## BTN2 – Protein BTN2 in Saccharomyces cerevisiae

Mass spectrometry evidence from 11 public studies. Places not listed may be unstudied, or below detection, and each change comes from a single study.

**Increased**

* 37 °C for 30 min vs 25 °C, in insoluble pellet fraction of Saccharomyces cerevisiae cultures: 940× (n=3)
* 42 °C for 30 min vs 25 °C, in insoluble pellet fraction of Saccharomyces cerevisiae cultures: 1100× (n=3)
* heat stress 37 °C for 30 min vs 25 °C, both with bortezomib, in Saccharomyces cerevisiae cells in culture, treated with bortezomib: 30× (n=3)
* 42 °C for 60 min vs 25 °C, wild type, in Saccharomyces cerevisiae cells: quantified only in WT pellet 42C (n=3)
* 37 °C for 60 min vs 25 °C, wild type, in Saccharomyces cerevisiae cells: quantified only in WT pellet 37C (n=3)
* 2 h glycerol at 37°C vs glucose, wild type, in Saccharomyces cerevisiae BY4741 cells: 3.3× (n=4)
* glucose starvation in SC medium for 1 h vs exponential growth in glucose medium, in haploid Saccharomyces cerevisiae cells grown in SCD medium: 3.8× (n=4)
* prior heat shock vs no heat shock, 1 h glucose starvation, in haploid Saccharomyces cerevisiae cells grown in SCD medium: 2.1× (n=4)
* prior heat shock vs no heat shock, 20 h glucose starvation, in haploid Saccharomyces cerevisiae cells grown in SCD medium: 1.6× (n=4)
* prior heat shock vs no heat shock, 1 h glucose starvation with antimycin A, in haploid Saccharomyces cerevisiae cells grown in SCD medium: 7.7× (n=4)
* prior heat shock vs no heat shock, 20 h glucose starvation with antimycin A, in haploid Saccharomyces cerevisiae cells grown in SCD medium: 8.5× (n=4)

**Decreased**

* tunicamycin (4 h) vs untreated, in rpn4 deletion cells, in wild-type Saccharomyces cerevisiae cells grown in SCD medium: quantified only in rpn4 untreated (n=4)
* Zeocin vs untreated, in arp8 deletion cells, in whole-cell extract of alpha-factor G1-arrested Saccharomyces cerevisiae cells: 1.6× (n=3)
* Zeocin vs untreated, in nhp6a nhp6b double deletion cells, in whole-cell extract of alpha-factor G1-arrested Saccharomyces cerevisiae cells: 2.4× (n=3)
* Hsf1 depletion with Msn2/Msn4 deletion vs wild type, at 37 °C for 60 min, in Saccharomyces cerevisiae cells: quantified only in WT pellet 37C (n=3)
* Hsf1 depletion with Msn2/Msn4 deletion vs wild type, at 42 °C for 60 min, in Saccharomyces cerevisiae cells: quantified only in WT pellet 42C (n=3)
* Hsf1 depletion with Msn2/Msn4 deletion vs control strain, at 42 °C for 30 min, in Saccharomyces cerevisiae anchor-away strain cells: 820× (n=3)
* antimycin A vs no antimycin A, 1 h glucose starvation, in haploid Saccharomyces cerevisiae cells grown in SCD medium: 3.5× (n=4)
* vps1 deletion vs wild type, in vacuoles isolated from Saccharomyces cerevisiae cells: 3.1× (n=3)

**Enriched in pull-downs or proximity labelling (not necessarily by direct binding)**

* HA-PUB1 WT pull-down vs background control pull-down, in anti-HA pull-downs from Saccharomyces cerevisiae cell lysates: quantified only in PUB1 WT (n=5)
* GFP-Sgt1 pull-down vs GFP alone, after heat shock at 42 °C for 30 min, in anti-GFP pull-downs from Saccharomyces cerevisiae cells expressing GFP or GFP-Sgt1: 2.4× (n=4)

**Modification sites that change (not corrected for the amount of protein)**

* S219 phosphorylation (P53286): heat shock vs exponential growth, both untreated, in Saccharomyces cerevisiae cells grown in SD medium: quantified only in heat shock untreated (n=3)
* S29 phosphorylation (P53286): nitrogen starvation vs exponential growth, wild type, in Saccharomyces cerevisiae wild-type cells grown in synthetic dextrose complete medium: 6.3× lower (n=6)
* S30 phosphorylation (P53286): heat shock vs exponential growth, both untreated, in Saccharomyces cerevisiae cells grown in SD medium: quantified only in heat shock untreated (n=3)
* S30 phosphorylation (P53286): nitrogen starvation vs exponential growth, wild type, in Saccharomyces cerevisiae wild-type cells grown in synthetic dextrose complete medium: 16× lower (n=6)